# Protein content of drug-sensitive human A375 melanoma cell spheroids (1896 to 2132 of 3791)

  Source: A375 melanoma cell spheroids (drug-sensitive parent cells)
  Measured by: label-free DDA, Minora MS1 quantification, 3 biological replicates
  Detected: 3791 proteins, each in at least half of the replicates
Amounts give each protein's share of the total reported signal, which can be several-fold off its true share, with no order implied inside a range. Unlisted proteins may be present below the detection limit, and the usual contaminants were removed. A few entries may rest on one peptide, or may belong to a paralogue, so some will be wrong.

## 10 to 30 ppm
gene_name	name
A0A1B0GUL7	Protein kinase domain-containing protein
ABCB6	ATP-binding cassette sub-family B member 6
ABI1	Abl interactor 1
ACAA1	3-ketoacyl-CoA thiolase, peroxisomal
ACAD8	Isobutyryl-CoA dehydrogenase, mitochondrial
ACADS	Short-chain specific acyl-CoA dehydrogenase, mitochondrial
ACP3	Prostatic acid phosphatase
ACP5	Tartrate-resistant acid phosphatase type 5
ACSS2	Acetyl-coenzyme A synthetase, cytoplasmic
ADD3	Gamma-adducin
AGA	N(4)-(beta-N-acetylglucosaminyl)-L-asparaginase
ALAD	Delta-aminolevulinic acid dehydratase
AMACR	Alpha-methylacyl-CoA racemase
ANTXR1	Anthrax toxin receptor 1
AP3S1	AP-3 complex subunit sigma-1
APOO	MICOS complex subunit MIC26
ARHGEF7	Rho guanine nucleotide exchange factor 7
ARL2	ADP-ribosylation factor-like protein 2
ARMC6	Armadillo repeat-containing protein 6
ASAH1	Acid ceramidase
ATP2B1	Plasma membrane calcium-transporting ATPase 1
AXDND1	Axonemal dynein light chain domain-containing protein 1
BUD31	Protein BUD31 homolog
CAV1	Caveolin-1
CAVIN1	Caveolae-associated protein 1
CBFB	Core-binding factor subunit beta
CCDC12	Coiled-coil domain-containing protein 12
CD47	Leukocyte surface antigen CD47
CEP170	Centrosomal protein of 170 kDa
CHMP4B	Charged multivesicular body protein 4b
CHST3	Carbohydrate sulfotransferase 3
CLNS1A	Methylosome subunit pICln
CLPTM1L	Lipid scramblase CLPTM1L
CLYBL	Citramalyl-CoA lyase, mitochondrial
CNN3	Calponin
COL18A1	Collagen alpha-1(XVIII) chain
COX20	Cytochrome c oxidase assembly protein COX20, mitochondrial
CPPED1	Serine/threonine-protein phosphatase CPPED1
CRAT	Carnitine O-acetyltransferase
CRTAP	Cartilage-associated protein
CUL2	Cullin-2
CYB5B	Cytochrome b5 type B
DBT	Lipoamide acyltransferase component of branched-chain alpha-keto acid dehydrogenase complex, mitochondrial
DDI2	Protein DDI1 homolog 2
DERA	2-deoxyribose-5-phosphate aldolase homolog (C. elegans), isoform CRA_a
DHCR7	7-dehydrocholesterol reductase
DNMT1	DNA (cytosine-5)-methyltransferase 1
DNPH1	5-hydroxymethyl-dUMP N-hydrolase
DOCK6	Dedicator of cytokinesis protein 6
EAF2	ELL-associated factor 2
EHBP1	EH domain-binding protein 1
EHD2	EH domain-containing protein 2
EIF2B3	Translation initiation factor eIF2B subunit gamma
ELOB	Elongin-B
ELOC	Elongin-C
EML3	Echinoderm microtubule-associated protein-like 3
ENKUR	Chromosome 10 open reading frame 63, isoform CRA_b
EXOC1	Exocyst complex component 1
EXOSC2	Exosome complex component RRP4
EXOSC5	Exosome complex component RRP46
EXOSC9	Exosome complex component RRP45
FAM114A1	Protein NOXP20
FAP	Prolyl endopeptidase FAP
FARS2	Phenylalanine--tRNA ligase, mitochondrial
FBN1	Fibrillin-1
FKBP11	Peptidylprolyl isomerase
FKBP9	Peptidyl-prolyl cis-trans isomerase FKBP9
FNDC3A	Fibronectin type-III domain-containing protein 3A
GADD45GIP1	Large ribosomal subunit protein mL64
GEMIN5	Gem-associated protein 5
GNA13	Guanine nucleotide-binding protein subunit alpha-13
GNAQ	Guanine nucleotide-binding protein G(q) subunit alpha
GPD1L	Glycerol-3-phosphate dehydrogenase 1-like protein
GPR89B	Golgi pH regulator B
GPX1	Glutathione peroxidase
GRB2	Growth factor receptor-bound protein 2
HARS2	Probable histidine--tRNA ligase, mitochondrial
HCCS	Holocytochrome c-type synthase
HDGFL2	Hepatoma-derived growth factor-related protein 2
HDHD5	Haloacid dehalogenase-like hydrolase domain-containing 5
HLA-G	HLA class I histocompatibility antigen, alpha chain G
HMOX2	Heme oxygenase 2
HSPG2	Basement membrane-specific heparan sulfate proteoglycan core protein
IFITM2	Interferon-induced transmembrane protein 2
IRF2BP1	Interferon regulatory factor 2-binding protein 1
KPNA3	Importin subunit alpha-4
LAMA4	Laminin subunit alpha-4
LAMTOR3	Ragulator complex protein LAMTOR3
LANCL1	Glutathione S-transferase LANCL1
LARS2	Leucine--tRNA ligase, mitochondrial
LOXL4	Lysyl oxidase homolog 4
LRATD2	Protein LRATD2
LSM2	U6 snRNA-associated Sm-like protein LSm2
LSM4	U6 snRNA-associated Sm-like protein LSm4
MAVS	Mitochondrial antiviral-signaling protein
MEMO1	Protein MEMO1
METAP1	Methionine aminopeptidase 1
MGST1	Microsomal glutathione S-transferase 1
MINPP1	Multiple inositol polyphosphate phosphatase 1
MOCOS	Molybdenum cofactor sulfurase
MOCS3	Adenylyltransferase and sulfurtransferase MOCS3
MORC1	MORC family CW-type zinc finger protein 1
MRPL1	Large ribosomal subunit protein uL1m
MRPL20	Large ribosomal subunit protein bL20m
MRPL23	Large ribosomal subunit protein uL23m
MRPL41	Large ribosomal subunit protein mL41
MRPL45	39S ribosomal protein L45, mitochondrial
MRPL46	Large ribosomal subunit protein mL46
MRPL47	Large ribosomal subunit protein uL29m
MRPL48	Large ribosomal subunit protein mL48
MRPL54	Large ribosomal subunit protein mL54
MRPL9	Large ribosomal subunit protein bL9m
MRPS34	28S ribosomal protein S34, mitochondrial
MRPS9	Small ribosomal subunit protein uS9m
MT-ATP6	ATP synthase F(0) complex subunit a
MTCH1	Mitochondrial carrier homolog 1
MTX1	Metaxin-1
NCOA5	Nuclear receptor coactivator 5
NDUFA7	NADH dehydrogenase [ubiquinone] 1 alpha subcomplex subunit 7
NDUFB5	NADH dehydrogenase [ubiquinone] 1 beta subcomplex subunit 5, mitochondrial
NDUFS6	NADH dehydrogenase [ubiquinone] iron-sulfur protein 6, mitochondrial
NNMT	Nicotinamide N-methyltransferase
NOC4L	Nucleolar complex protein 4 homolog
NOL11	Nucleolar protein 11
NOP10	H/ACA ribonucleoprotein complex subunit 3
NOP53	Ribosome biogenesis protein NOP53
NOSIP	Nitric oxide synthase-interacting protein
NPEPL1	Probable aminopeptidase NPEPL1
NR0B1	Nuclear receptor subfamily 0 group B member 1
NSDHL	Sterol-4-alpha-carboxylate 3-dehydrogenase, decarboxylating
NT5C2	Cytosolic purine 5'-nucleotidase
NUFIP2	FMR1-interacting protein NUFIP2
NUP35	Nucleoporin NUP35
NUP54	Nucleoporin p54
NUP88	Nuclear pore complex protein Nup88
NXF1	Nuclear RNA export factor 1
OAS3	2'-5'-oligoadenylate synthase 3
OCIAD1	OCIA domain-containing protein 1
ODR4	Protein odr-4 homolog
OPA3	Optic atrophy 3 protein
PAIP1	Polyadenylate-binding protein-interacting protein 1
PARN	Poly(A)-specific ribonuclease PARN
PCK2	Phosphoenolpyruvate carboxykinase [GTP], mitochondrial
PIGK	GPI-anchor transamidase
PIGL	N-acetylglucosaminyl-phosphatidylinositol de-N-acetylase
PIGS	GPI-anchor transamidase component PIGS
PIGT	GPI transamidase component PIG-T
PIN1	Peptidyl-prolyl cis-trans isomerase NIMA-interacting 1
PIP4K2C	Phosphatidylinositol 5-phosphate 4-kinase type-2 gamma
PLCG1	1-phosphatidylinositol 4,5-bisphosphate phosphodiesterase gamma-1
PLD3	5'-3' exonuclease PLD3
PLPP3	Phospholipid phosphatase 3
PNN	Pinin
POC1A	POC1 centriolar protein homolog A
POGLUT3	Protein O-glucosyltransferase 3
POLDIP3	Polymerase delta-interacting protein 3
POLR2C	DNA-directed RNA polymerase II subunit RPB3
POLR2H	DNA-directed RNA polymerases I, II, and III subunit RPABC3
POP1	Ribonucleases P/MRP protein subunit POP1
POR	NADPH--cytochrome P450 reductase
PPA2	Inorganic pyrophosphatase 2, mitochondrial
PPAT	Amidophosphoribosyltransferase
PPID	Peptidyl-prolyl cis-trans isomerase D
PPP1CC	Serine/threonine-protein phosphatase PP1-gamma catalytic subunit
PRPF3	U4/U6 small nuclear ribonucleoprotein Prp3
PSMB8	Proteasome subunit beta type-8
PTGFRN	Prostaglandin F2 receptor negative regulator
PTMA	Prothymosin alpha
RAB18	Ras-related protein Rab-18
RBM28	RNA-binding protein 28
RBM34	RNA-binding protein 34
RCN2	Reticulocalbin-2
REEP5	Receptor expression-enhancing protein 5
RFC2	Replication factor C subunit 2
RIC8A	Chaperone Ric-8A
RMDN1	Regulator of microtubule dynamics protein 1
RPA3	Replication protein A 14 kDa subunit
RPAP3	RNA polymerase II-associated protein 3
RPS6KA1	Ribosomal protein S6 kinase alpha-1
RRAS2	Ras-related protein R-Ras2
RRM2B	Ribonucleoside-diphosphate reductase subunit M2 B
RRP1	Ribosomal RNA processing protein 1 homolog A
RRP9	U3 small nucleolar RNA-interacting protein 2
SAFB2	Scaffold attachment factor B2
SARS2	Serine--tRNA ligase, mitochondrial
SCARB1	SCARB1 protein
SCYL2	SCY1-like protein 2
SEC63	Translocation protein SEC63 homolog
SEH1L	Nucleoporin SEH1
SERPINB8	Serpin B8
SIN3A	Paired amphipathic helix protein Sin3a
SKIC3	Superkiller complex protein 3
SLC25A40	Mitochondrial glutathione transporter SLC25A40
SLC26A11	Sodium-independent sulfate anion transporter
SLC30A5	Proton-coupled zinc antiporter SLC30A5
SLC38A2	Sodium-coupled neutral amino acid symporter 2
SLC39A7	Zinc transporter SLC39A7
SLC9A3	Sodium/hydrogen exchanger 3
SLTM	SAFB-like transcription modulator
SMAD3	Mothers against decapentaplegic homolog
SMC1A	Structural maintenance of chromosomes protein 1A
SNRPB2	U2 small nuclear ribonucleoprotein B''
SNRPC	U1 small nuclear ribonucleoprotein C
SOD3	Extracellular superoxide dismutase [Cu-Zn]
SON	Protein SON
SPARC	SPARC
SRP19	Signal recognition particle 19 kDa protein
SRXN1	Sulfiredoxin-1
STX4	Syntaxin-4
SUPT5H	Transcription elongation factor SPT5
TAGLN3	Transgelin-3
TCAF2C	TRPM8 channel-associated factor 2C
TES	Testin
TFG	Protein TFG
THUMPD1	THUMP domain-containing protein 1
TM9SF4	Transmembrane 9 superfamily member
TMCO1	Calcium load-activated calcium channel
TMEM165	Putative divalent cation/proton antiporter TMEM165
TMEM256-PLSCR3	TMEM256-PLSCR3 readthrough (NMD candidate)
TMT1B	Thiol S-methyltransferase TMT1B
TMX4	Thioredoxin-related transmembrane protein 4
TRIP12	E3 ubiquitin-protein ligase TRIP12
TSPAN6	Tetraspanin-6
TST	Thiosulfate sulfurtransferase
UBE2V2	Ubiquitin-conjugating enzyme E2 variant 2
UBE3A	Ubiquitin-protein ligase E3A
UBLCP1	Ubiquitin-like domain-containing CTD phosphatase 1
USP47	Ubiquitin carboxyl-terminal hydrolase 47
VAMP7	Vesicle-associated membrane protein 7
VPS45	Vacuolar protein sorting-associated protein 45
WASHC4	WASH complex subunit 4
WASL	Actin nucleation-promoting factor WASL
WDR26	WD repeat-containing protein 26
WDR36	WD repeat-containing protein 36
YKT6	Synaptobrevin homolog YKT6
ZC3H4	Zinc finger CCCH domain-containing protein 4
ZYX	Zyxin